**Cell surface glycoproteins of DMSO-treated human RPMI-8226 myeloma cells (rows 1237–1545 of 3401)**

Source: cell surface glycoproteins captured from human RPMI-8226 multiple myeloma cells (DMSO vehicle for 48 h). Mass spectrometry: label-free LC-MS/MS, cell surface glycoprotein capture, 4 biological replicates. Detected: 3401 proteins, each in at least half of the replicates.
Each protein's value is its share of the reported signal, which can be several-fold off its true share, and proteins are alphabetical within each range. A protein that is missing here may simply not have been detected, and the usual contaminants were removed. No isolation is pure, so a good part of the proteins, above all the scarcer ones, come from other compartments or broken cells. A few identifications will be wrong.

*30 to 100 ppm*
AAAS (Aladin): usual location: nucleus and nuclear pore complex; ABCC5 (ATP-binding cassette sub-family C member 5): usual location: basolateral cell membrane and Golgi; ABT1 (Activator of basal transcription 1): usual location: nucleus and nucleolus; ACADM (Medium-chain specific acyl-CoA dehydrogenase, mitochondrial): usual location: mitochondrion; ACSL4 (Long-chain-fatty-acid--CoA ligase 4): usual location: mitochondrion and peroxisome; ADAM9 (Disintegrin and metalloproteinase domain-containing protein 9): usual location: cell membrane and secreted; ADPGK (ADP-dependent glucokinase): usual location: secreted; AGPS (Alkyldihydroxyacetonephosphate synthase, peroxisomal): usual location: peroxisome; AKAP8 (A-kinase anchor protein 8): usual location: nucleus and nucleolus; ALG6 (Dolichyl pyrophosphate Man9GlcNAc2 alpha-1,3-glucosyltransferase): usual location: endoplasmic reticulum; ANKH (Mineralization regulator ANKH): usual location: cell membrane; ANXA7 (Annexin A7); AP1G1 (AP-1 complex subunit gamma-1): usual location: Golgi and cytoplasmic vesicle; ARGLU1 (Arginine and glutamate-rich protein 1): usual location: nucleus and chromosome.
ARID2 (AT-rich interactive domain-containing protein 2): usual location: nucleus; ATAD1 (Outer mitochondrial transmembrane helix translocase): usual location: mitochondrion and peroxisome; ATP5F1D (ATP synthase F(1) complex subunit delta, mitochondrial): usual location: mitochondrion; ATP5MK (ATP synthase F(0) complex subunit k, mitochondrial): usual location: mitochondrion; ATP6AP1 (V-type proton ATPase subunit S1): usual location: endoplasmic reticulum and cytoplasmic vesicle; ATXN10 (Ataxin-10): usual location: cytoplasm and perinuclear region; B4GALT3 (Beta-1,4-galactosyltransferase 3): usual location: Golgi; BCLAF1 (Bcl-2-associated transcription factor 1): usual location: cytoplasm and nucleus; BCS1L (Mitochondrial chaperone BCS1): usual location: mitochondrion; BOLA2 (BolA-like protein 2): usual location: cytoplasm and nucleus; BOP1 (Ribosome biogenesis protein BOP1): usual location: nucleus and nucleolus; BTK (Tyrosine-protein kinase BTK): usual location: cytoplasm and cell membrane; C1QBP (Complement component 1 Q subcomponent-binding protein, mitochondrial): usual location: mitochondrion and nucleus; CACYBP (Calcyclin-binding protein): usual location: nucleus and cytoplasm.
CCNT1 (Cyclin-T1): usual location: nucleus; CDK11B/CDK11A (Cyclin-dependent kinase 11B): usual location: cytoplasm and nucleus; CDK5 (Cyclin-dependent kinase 5): usual location: cytoplasm and nucleus; CDK5RAP3 (CDK5 regulatory subunit-associated protein 3): usual location: endoplasmic reticulum and cytoplasm; CHCHD6 (MICOS complex subunit MIC25): usual location: mitochondrion; CHD1L (Chromodomain-helicase-DNA-binding protein 1-like): usual location: nucleus and chromosome; CLCC1 (Chloride channel CLIC-like protein 1): usual location: endoplasmic reticulum; CLCN7 (H(+)/Cl(-) exchange transporter 7): usual location: lysosome; COLGALT1 (Procollagen galactosyltransferase 1): usual location: endoplasmic reticulum; CORO7 (Coronin-7): usual location: Golgi and cytoplasmic vesicle; COX20 (Cytochrome c oxidase assembly protein COX20, mitochondrial): usual location: mitochondrion; COX7A2 (Cytochrome c oxidase subunit 7A2, mitochondrial): usual location: mitochondrion; CPNE1 (Copine-1): usual location: nucleus and cytoplasm; CPSF1 (Cleavage and polyadenylation specificity factor subunit 1): usual location: nucleus and nucleoplasm.
CPSF2 (Cleavage and polyadenylation specificity factor subunit 2): usual location: nucleus; CPSF3 (Cleavage and polyadenylation specificity factor subunit 3): usual location: nucleus; CPSF6 (Cleavage and polyadenylation specificity factor subunit 6): usual location: nucleus and nucleoplasm; CSNK2B (Casein kinase II subunit beta): usual location: nucleus; CSTB (Cystatin-B): usual location: cytoplasm and nucleus; CUL1 (Cullin-1); CUL4A (Cullin-4A); CUL5 (Cullin-5): usual location: nucleus; CXADR (Coxsackievirus and adenovirus receptor): usual location: cell membrane and basolateral cell membrane; DCAF13 (DDB1- and CUL4-associated factor 13): usual location: nucleus and nucleolus; DCBLD1 (Discoidin, CUB and LCCL domain-containing protein 1): usual location: membrane; DDX1 (ATP-dependent RNA helicase DDX1): usual location: nucleus and cytoplasm; DDX28 (Probable ATP-dependent RNA helicase DDX28): usual location: nucleus and mitochondrion; DDX47 (Probable ATP-dependent RNA helicase DDX47): usual location: nucleus and nucleolus.
DDX51 (ATP-dependent RNA helicase DDX51): usual location: nucleus and nucleolus; DDX52 (Probable ATP-dependent RNA helicase DDX52): usual location: nucleus and nucleolus; DECR2 (Peroxisomal 2,4-dienoyl-CoA reductase [(3E)-enoyl-CoA-producing]): usual location: peroxisome; DHX30 (ATP-dependent RNA helicase DHX30): usual location: cytoplasm and mitochondrion; DHX37 (Probable ATP-dependent RNA helicase DHX37): usual location: nucleus and nucleolus; DIAPH1 (Protein diaphanous homolog 1): usual location: cell membrane and cell projection; DIDO1 (Death-inducer obliterator 1): usual location: cytoplasm and nucleus; DIP2B (Disco-interacting protein 2 homolog B): usual location: cell projection and dendrite; DNAJB6 (DnaJ homolog subfamily B member 6): usual location: cytoplasm and perinuclear region; DNAJC10 (DnaJ homolog subfamily C member 10): usual location: endoplasmic reticulum; DNTTIP2 (Deoxynucleotidyltransferase terminal-interacting protein 2): usual location: nucleus and nucleolus; DOCK10 (Dedicator of cytokinesis protein 10): usual location: nucleus and cytoplasm; DPY19L1 (Protein C-mannosyl-transferase DPY19L1): usual location: endoplasmic reticulum; DPYSL2 (Dihydropyrimidinase-related protein 2): usual location: cytoplasm and cytosol.
DYNC1LI1 (Cytoplasmic dynein 1 light intermediate chain 1): usual location: cytoplasm and chromosome; DYNLL1 (Dynein light chain 1, cytoplasmic): usual location: cytoplasm and cytoskeleton; EIF2B5 (Translation initiation factor eIF2B subunit epsilon): usual location: cytoplasm and cytosol; ELFN1 (Protein ELFN1): usual location: membrane and cell projection; ELMO1 (Engulfment and cell motility protein 1): usual location: cytoplasm and cell membrane; EPCAM (Epithelial cell adhesion molecule): usual location: lateral cell membrane and cell junction; ERH (Enhancer of rudimentary homolog): usual location: nucleus; ERLEC1 (Endoplasmic reticulum lectin 1): usual location: endoplasmic reticulum; ERN1 (Serine/threonine-protein kinase/endoribonuclease IRE1): usual location: endoplasmic reticulum; EXOC2 (Exocyst complex component 2): usual location: midbody and midbody ring; EXOC3 (Exocyst complex component 3): usual location: cytoplasm and perinuclear region; EXOC4 (Exocyst complex component 4): usual location: midbody and midbody ring; EZR (Ezrin): usual location: apical cell membrane and cell projection; FASTKD5 (FAST kinase domain-containing protein 5, mitochondrial): usual location: mitochondrion.
FCGR2A (Low affinity immunoglobulin gamma Fc region receptor II-a): usual location: cell membrane; FEN1 (Flap endonuclease 1): usual location: nucleus and nucleolus; FGD3 (FYVE, RhoGEF and PH domain-containing protein 3): usual location: cytoplasm and cytoskeleton; FIP1L1 (Pre-mRNA 3'-end-processing factor FIP1): usual location: nucleus; FKBP8 (Peptidyl-prolyl cis-trans isomerase FKBP8): usual location: mitochondrion; FTSJ3 (pre-rRNA 2'-O-ribose RNA methyltransferase FTSJ3): usual location: nucleus and nucleolus; FUS (RNA-binding protein FUS): usual location: nucleus; FYTTD1 (UAP56-interacting factor): usual location: nucleus and nucleoplasm; G3BP1 (Ras GTPase-activating protein-binding protein 1): usual location: cytoplasm and cytosol; G3BP2 (Ras GTPase-activating protein-binding protein 2): usual location: cytoplasm and stress granule; GBF1 (Golgi-specific brefeldin A-resistance guanine nucleotide exchange factor 1): usual location: Golgi and endoplasmic reticulum; GEMIN4 (Gem-associated protein 4): usual location: cytoplasm and nucleus; GK/GK3 (Glycerol kinase): usual location: mitochondrion and nucleus; GLYR1 (Cytokine-like nuclear factor N-PAC): usual location: nucleus and chromosome.
GNAI3 (Guanine nucleotide-binding protein G(i) subunit alpha-3): usual location: cytoplasm and cell membrane; GNPTG (N-acetylglucosamine-1-phosphotransferase subunit gamma): usual location: secreted and Golgi; GOLM2 (Protein GOLM2): usual location: membrane; GPATCH4 (G patch domain-containing protein 4); GPR89B/GPR89A (Golgi pH regulator B): usual location: Golgi; GSPT1 (Eukaryotic peptide chain release factor GTP-binding subunit ERF3A); GTF3C5 (General transcription factor 3C polypeptide 5): usual location: nucleus; HIBADH (3-hydroxyisobutyrate dehydrogenase, mitochondrial): usual location: mitochondrion; HIBCH (3-hydroxyisobutyryl-CoA hydrolase, mitochondrial): usual location: mitochondrion; HK2 (Hexokinase-2): usual location: mitochondrion and cytoplasm; HNRNPH2 (Heterogeneous nuclear ribonucleoprotein H2): usual location: nucleus and nucleoplasm; HSPA13 (Heat shock 70 kDa protein 13): usual location: microsome and endoplasmic reticulum; HSPH1 (Heat shock protein 105 kDa): usual location: cytoplasm; IDH3G (Isocitrate dehydrogenase [NAD] subunit gamma, mitochondrial): usual location: mitochondrion.
IFNAR1 (Interferon alpha/beta receptor 1): usual location: cell membrane and late endosome; IGF2BP2 (Insulin-like growth factor 2 mRNA-binding protein 2): usual location: nucleus and cytoplasm; IKBIP (Inhibitor of nuclear factor kappa-B kinase-interacting protein): usual location: endoplasmic reticulum; IL2RG (Cytokine receptor common subunit gamma): usual location: cell membrane and cell surface; ITPR2 (Inositol 1,4,5-trisphosphate-gated calcium channel ITPR2): usual location: endoplasmic reticulum and cytoplasmic vesicle; ITPR3 (Inositol 1,4,5-trisphosphate-gated calcium channel ITPR3): usual location: endoplasmic reticulum and cytoplasmic vesicle; KTN1 (Kinectin): usual location: endoplasmic reticulum; LARS2 (Leucine--tRNA ligase, mitochondrial): usual location: mitochondrion; LPCAT1 (Lysophosphatidylcholine acyltransferase 1): usual location: endoplasmic reticulum and Golgi; LPCAT3 (Lysophospholipid acyltransferase 5): usual location: endoplasmic reticulum; LPXN (Leupaxin): usual location: cytoplasm and cell junction; LSR (Lipolysis-stimulated lipoprotein receptor): usual location: cell membrane and cell junction; MAN1A1 (Mannosyl-oligosaccharide 1,2-alpha-mannosidase IA): usual location: Golgi; MAP2K1 (Dual specificity mitogen-activated protein kinase kinase 1): usual location: cytoplasm and cytoskeleton.
MAP2K3 (Dual specificity mitogen-activated protein kinase kinase 3); MAPRE2 (Microtubule-associated protein RP/EB family member 2): usual location: cytoplasm and cytoskeleton; MAT2A (S-adenosylmethionine synthase isoform type-2); MGAT2 (Alpha-1,6-mannosyl-glycoprotein 2-beta-N-acetylglucosaminyltransferase): usual location: Golgi; MLH1 (DNA mismatch repair protein Mlh1): usual location: nucleus and chromosome; MMS19 (MMS19 nucleotide excision repair protein homolog): usual location: nucleus and cytoplasm; MON2 (Protein MON2 homolog): usual location: early endosome membrane; MRE11 (Double-strand break repair protein MRE11): usual location: nucleus and chromosome; MRPL12 (Large ribosomal subunit protein bL12m): usual location: mitochondrion; MRPL28 (Large ribosomal subunit protein bL28m): usual location: mitochondrion; MRPL38 (Large ribosomal subunit protein mL38): usual location: mitochondrion; MRPL47 (Large ribosomal subunit protein uL29m): usual location: mitochondrion; MRPS27 (Small ribosomal subunit protein mS27): usual location: cytoplasm and mitochondrion; MRPS30 (Large ribosomal subunit protein mL65): usual location: mitochondrion.
MRPS35 (Small ribosomal subunit protein mS35): usual location: mitochondrion; MRPS9 (Small ribosomal subunit protein uS9m): usual location: mitochondrion; MRRF (Ribosome-recycling factor, mitochondrial): usual location: mitochondrion; MT-ATP8 (ATP synthase F(0) complex subunit 8): usual location: mitochondrion; MT-ND4 (NADH-ubiquinone oxidoreductase chain 4): usual location: mitochondrion; MT-ND5 (NADH-ubiquinone oxidoreductase chain 5): usual location: mitochondrion; MTDH (Protein LYRIC): usual location: endoplasmic reticulum and nucleus; MTFP1 (Mitochondrial fission process protein 1): usual location: mitochondrion; MTHFD1L (Monofunctional C1-tetrahydrofolate synthase, mitochondrial): usual location: mitochondrion; MYDGF (Myeloid-derived growth factor): usual location: secreted and endoplasmic reticulum; MYL12A/MYL12B/MYL9 (Myosin regulatory light chain 12A); NAA15 (N-alpha-acetyltransferase 15, NatA auxiliary subunit): usual location: cytoplasm and nucleus; NAP1L4 (Nucleosome assembly protein 1-like 4): usual location: nucleus and cytoplasm; NARS1 (Asparagine--tRNA ligase, cytoplasmic): usual location: cytoplasm.
NCAM2 (Neural cell adhesion molecule 2): usual location: cell membrane; NCEH1 (Neutral cholesterol ester hydrolase 1): usual location: cell membrane and microsome; NDUFB1 (NADH dehydrogenase [ubiquinone] 1 beta subcomplex subunit 1): usual location: mitochondrion; NDUFB11 (NADH dehydrogenase [ubiquinone] 1 beta subcomplex subunit 11, mitochondrial): usual location: mitochondrion; NDUFS8 (NADH dehydrogenase [ubiquinone] iron-sulfur protein 8, mitochondrial): usual location: mitochondrion; NHERF1 (Na(+)/H(+) exchange regulatory cofactor NHE-RF1): usual location: cytoplasm and apical cell membrane; NIBAN1 (Protein Niban 1): usual location: cytoplasm and membrane; NIPBL (Nipped-B-like protein): usual location: nucleus and chromosome; NKAP (NF-kappa-B-activating protein): usual location: nucleus; NLN (Neurolysin, mitochondrial): usual location: mitochondrion and cytoplasm; NME2 (Nucleoside diphosphate kinase B): usual location: cytoplasm and cell projection; NOL6 (Nucleolar protein 6): usual location: nucleus and nucleolus; NOTCH2 (Neurogenic locus notch homolog protein 2): usual location: cell membrane and nucleus; NUDT21 (Cleavage and polyadenylation specificity factor subunit 5): usual location: nucleus and cytoplasm.
NUP155 (Nuclear pore complex protein Nup155): usual location: nucleus and nuclear pore complex; NUP62 (Nuclear pore glycoprotein p62): usual location: nucleus and nuclear pore complex; NUP85 (Nuclear pore complex protein Nup85): usual location: nucleus and nuclear pore complex; NUP88 (Nuclear pore complex protein Nup88): usual location: nucleus and nuclear pore complex; ORAI1 (Calcium release-activated calcium channel protein 1): usual location: cell membrane and basolateral cell membrane; OSBPL8 (Oxysterol-binding protein-related protein 8): usual location: endoplasmic reticulum and nucleus; OXSR1 (Serine/threonine-protein kinase OSR1): usual location: cytoplasm; P2RY8 (S-geranylgeranyl-glutathione receptor P2RY8): usual location: cell membrane; PA2G4 (Proliferation-associated protein 2G4): usual location: cytoplasm and nucleus; PAF1 (RNA polymerase II-associated factor 1 homolog): usual location: nucleus; PARK7 (Parkinson disease protein 7): usual location: cell membrane and cytoplasm; PCMTD1 (Protein-L-isoaspartate O-methyltransferase domain-containing protein 1): usual location: cytoplasm and membrane; PDCD6 (Programmed cell death protein 6): usual location: endoplasmic reticulum and cytoplasmic vesicle; PEX11B (Peroxisomal membrane protein 11B): usual location: peroxisome.
PFAS (Phosphoribosylformylglycinamidine synthase): usual location: cytoplasm; PFN1 (Profilin-1): usual location: cytoplasm and cytoskeleton; PGD (6-phosphogluconate dehydrogenase, decarboxylating): usual location: cytoplasm; PHKB (Phosphorylase b kinase regulatory subunit beta): usual location: cell membrane; PIK3R4 (Phosphoinositide 3-kinase regulatory subunit 4): usual location: late endosome and cytoplasmic vesicle; PITRM1 (Presequence protease, mitochondrial): usual location: mitochondrion; PNPLA6 (Patatin-like phospholipase domain-containing protein 6): usual location: endoplasmic reticulum; PNPT1 (Polyribonucleotide nucleotidyltransferase 1, mitochondrial): usual location: cytoplasm and mitochondrion; POLD2 (DNA polymerase delta subunit 2): usual location: nucleus; POLDIP2 (Polymerase delta-interacting protein 2): usual location: mitochondrion and nucleus; POLR1C (DNA-directed RNA polymerases I and III subunit RPAC1): usual location: nucleus and nucleolus; POLR1E (DNA-directed RNA polymerase I subunit RPA49): usual location: nucleus and nucleolus; PPA1 (Inorganic pyrophosphatase): usual location: cytoplasm; PPP2R2A (Serine/threonine-protein phosphatase 2A 55 kDa regulatory subunit B alpha isoform).
PRDX2 (Peroxiredoxin-2): usual location: cytoplasm; PRKACA (cAMP-dependent protein kinase catalytic subunit alpha): usual location: cytoplasm and cell membrane; PRKAR2A (cAMP-dependent protein kinase type II-alpha regulatory subunit): usual location: cytoplasm and cell membrane; PRPF3 (U4/U6 small nuclear ribonucleoprotein Prp3): usual location: nucleus; PRPF4 (U4/U6 small nuclear ribonucleoprotein Prp4): usual location: nucleus; PRPS1 (Ribose-phosphate pyrophosphokinase 1); PSMA1 (Proteasome subunit alpha type-1): usual location: cytoplasm and nucleus; PSMC3 (26S proteasome regulatory subunit 6A): usual location: cytoplasm and nucleus; PSMD12 (26S proteasome non-ATPase regulatory subunit 12); PSMD13 (26S proteasome non-ATPase regulatory subunit 13); PSMD14 (26S proteasome non-ATPase regulatory subunit 14); PTPN11 (Tyrosine-protein phosphatase non-receptor type 11): usual location: cytoplasm and nucleus; PTPRJ (Receptor-type tyrosine-protein phosphatase eta): usual location: cell membrane and cell projection; PUM1 (Pumilio homolog 1): usual location: cytoplasm and p-body.
RAB21 (Ras-related protein Rab-21): usual location: endoplasmic reticulum and Golgi; RAB29 (Ras-related protein Rab-7L1): usual location: cell membrane and cytoplasm; RAB2A (Ras-related protein Rab-2A): usual location: endoplasmic reticulum and melanosome; RAB35 (Ras-related protein Rab-35): usual location: cell membrane and membrane; RABL3 (Rab-like protein 3); RARS2 (Probable arginine--tRNA ligase, mitochondrial): usual location: mitochondrion; RASA2 (Ras GTPase-activating protein 2): usual location: cytoplasm and perinuclear region; RB1 (Retinoblastoma-associated protein): usual location: nucleus and cytoplasm; RBBP6 (E3 ubiquitin-protein ligase RBBP6): usual location: nucleus and nucleolus; RBMX/RBMXL1 (RNA-binding motif protein, X chromosome): usual location: nucleus; RECQL (ATP-dependent DNA helicase Q1): usual location: nucleus; RFC2 (Replication factor C subunit 2): usual location: nucleus; RFC4 (Replication factor C subunit 4): usual location: nucleus; RFT1 (Man(5)GlcNAc(2)-PP-dolichol translocation protein RFT1): usual location: endoplasmic reticulum.
RFTN1 (Raftlin): usual location: cell membrane and cytoplasm; RNF149 (E3 ubiquitin-protein ligase RNF149): usual location: membrane; RNF213 (E3 ubiquitin-protein ligase RNF213): usual location: cytoplasm and cytosol; RNF40 (E3 ubiquitin-protein ligase BRE1B): usual location: nucleus; RPL23A (Large ribosomal subunit protein uL23): usual location: cytoplasm and nucleus; RPL26L1 (Ribosomal protein uL24-like); RPL30 (Large ribosomal subunit protein eL30): usual location: cytoplasm; RPLP1 (Large ribosomal subunit protein P1); RPP30 (Ribonuclease P protein subunit p30): usual location: nucleus and nucleolus; RPS15 (Small ribosomal subunit protein uS19): usual location: cytoplasm; RPS19 (Small ribosomal subunit protein eS19): usual location: cytoplasm and nucleus; RPS25 (Small ribosomal subunit protein eS25): usual location: cytoplasm; RPS29 (Small ribosomal subunit protein uS14): usual location: cytoplasm and cytosol; SACS (Sacsin): usual location: cytoplasm.
SART1 (U4/U6.U5 tri-snRNP-associated protein 1): usual location: nucleus; SCD (Stearoyl-CoA desaturase): usual location: endoplasmic reticulum; SDF2L1 (Stromal cell-derived factor 2-like protein 1): usual location: endoplasmic reticulum; SDHB (Succinate dehydrogenase [ubiquinone] iron-sulfur subunit, mitochondrial): usual location: mitochondrion; SEC11A (Signal peptidase complex catalytic subunit SEC11A): usual location: endoplasmic reticulum; SEC11C (Signal peptidase complex catalytic subunit SEC11C): usual location: endoplasmic reticulum; SEC22B (Vesicle-trafficking protein SEC22b): usual location: endoplasmic reticulum and Golgi; SEC24C (Protein transport protein Sec24C): usual location: cytoplasmic vesicle and copii-coated vesicle membrane; SEMA4B (Semaphorin-4B): usual location: membrane; SERBP1 (SERPINE1 mRNA-binding protein 1): usual location: cytoplasm and nucleus; SF1 (Splicing factor 1): usual location: nucleus; SF3B5 (Splicing factor 3B subunit 5): usual location: nucleus; SF3B6 (Splicing factor 3B subunit 6): usual location: nucleus; SFN (14-3-3 protein sigma): usual location: cytoplasm and nucleus.
SKIC8 (Superkiller complex protein 8): usual location: nucleus and cytoplasm; SLC16A10 (Monocarboxylate transporter 10): usual location: cell membrane and basolateral cell membrane; SLC20A2 (Sodium-dependent phosphate transporter 2): usual location: cell membrane and apical cell membrane; SLC25A4 (ADP/ATP translocase 1): usual location: mitochondrion and membrane; SLC29A2 (Equilibrative nucleoside transporter 2): usual location: apical cell membrane and basolateral cell membrane; SLC37A4 (Glucose-6-phosphate exchanger SLC37A4): usual location: endoplasmic reticulum; SLC38A10 (Solute carrier family 38 member 10): usual location: membrane; SLC39A6 (Zinc transporter ZIP6): usual location: cell membrane and cell projection; SLC39A7 (Zinc transporter SLC39A7): usual location: endoplasmic reticulum and Golgi; SLC39A8 (Metal cation symporter ZIP8): usual location: cell membrane and lysosome; SLC52A2 (Solute carrier family 52, riboflavin transporter, member 2): usual location: cell membrane; SLC5A3 (Sodium/myo-inositol cotransporter): usual location: apical cell membrane and basolateral cell membrane; SMARCB1 (SWI/SNF-related matrix-associated actin-dependent regulator of chromatin subfamily B member 1): usual location: nucleus; SMARCE1 (SWI/SNF-related matrix-associated actin-dependent regulator of chromatin subfamily E member 1): usual location: nucleus.
SNRNP40 (U5 small nuclear ribonucleoprotein 40 kDa protein): usual location: nucleus; SNRPF (Small nuclear ribonucleoprotein F): usual location: cytoplasm and cytosol; SNRPG/SNRPGP15 (Small nuclear ribonucleoprotein G): usual location: cytoplasm and cytosol; SNU13 (NHP2-like protein 1): usual location: nucleus and nucleolus; SPTLC1 (Serine palmitoyltransferase 1): usual location: endoplasmic reticulum; SRP14 (Signal recognition particle 14 kDa protein): usual location: cytoplasm; SRRT (Serrate RNA effector molecule homolog): usual location: nucleus and nucleoplasm; SRSF3 (Serine/arginine-rich splicing factor 3): usual location: nucleus and cytoplasm; SRSF7 (Serine/arginine-rich splicing factor 7): usual location: nucleus and cytoplasm; SUGP2 (SURP and G-patch domain-containing protein 2): usual location: nucleus; TBC1D5 (TBC1 domain family member 5): usual location: endosome membrane and cytoplasmic vesicle; TES (Testin): usual location: cytoplasm and cell junction; TFB2M (Dimethyladenosine transferase 2, mitochondrial): usual location: mitochondrion; TFIP11 (Tuftelin-interacting protein 11): usual location: cytoplasm and nucleus.
TGOLN2 (Trans-Golgi network integral membrane protein 2): usual location: cell membrane and Golgi; TIMM29 (Mitochondrial import inner membrane translocase subunit Tim29): usual location: mitochondrion; TIMMDC1 (Complex I assembly factor TIMMDC1, mitochondrial): usual location: mitochondrion; TLR9 (Toll-like receptor 9): usual location: endoplasmic reticulum and early endosome membrane; TMEM97 (Sigma intracellular receptor 2): usual location: rough endoplasmic reticulum membrane and nucleus; TMX3 (Protein disulfide-isomerase TMX3): usual location: endoplasmic reticulum; TNFRSF18 (Tumor necrosis factor receptor superfamily member 18): usual location: cell membrane and secreted; TRMT1L (tRNA (guanine(27)-N(2))-dimethyltransferase): usual location: nucleus and nucleolus; TRRAP (Transformation/transcription domain-associated protein): usual location: nucleus; TST (Thiosulfate sulfurtransferase): usual location: mitochondrion; TTLL12 (Tubulin--tyrosine ligase-like protein 12): usual location: cytoplasm and midbody; TUBG1/TUBG2 (Tubulin gamma-1 chain): usual location: cytoplasm and cytoskeleton; TUBGCP3 (Gamma-tubulin complex component 3): usual location: cytoplasm and cytoskeleton; TXN (Thioredoxin): usual location: nucleus and cytoplasm.
UBAP2L (Ubiquitin-associated protein 2-like): usual location: nucleus and chromosome; UMPS (Uridine 5'-monophosphate synthase); UNC93B1 (Protein unc-93 homolog B1): usual location: endoplasmic reticulum and endosome; USP36 (Ubiquitin carboxyl-terminal hydrolase 36): usual location: nucleus and nucleolus; VAPA (Vesicle-associated membrane protein-associated protein A): usual location: endoplasmic reticulum and cell membrane; VIRMA (Protein virilizer homolog): usual location: nucleus and nucleoplasm; VPS51 (Vacuolar protein sorting-associated protein 51 homolog): usual location: Golgi and recycling endosome; WDR3 (WD repeat-containing protein 3): usual location: nucleus and nucleolus; WDR33 (pre-mRNA 3' end processing protein WDR33): usual location: nucleus; WDR75 (WD repeat-containing protein 75): usual location: nucleus and nucleolus; YBX1 (Y-box-binding protein 1): usual location: cytoplasm and nucleus; YME1L1 (ATP-dependent zinc metalloprotease YME1L1): usual location: mitochondrion; YY1 (Transcriptional repressor protein YY1): usual location: nucleus; ZBTB38 (Zinc finger and BTB domain-containing protein 38): usual location: nucleus and chromosome.
ZNF512 (Zinc finger protein 512): usual location: nucleus.